XP_017270475.1 – 40S ribosomal protein S20 in Kryptolebias marmoratus

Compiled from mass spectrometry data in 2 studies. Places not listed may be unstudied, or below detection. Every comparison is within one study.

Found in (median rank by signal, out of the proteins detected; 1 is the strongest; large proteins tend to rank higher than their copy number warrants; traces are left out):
* liver — #160 of 800 (1 study)
* gonad — #160 of 370 (1 study)
* brain — #520 of 810 (1 study)
* forebrain — #780 of 1200 (1 study)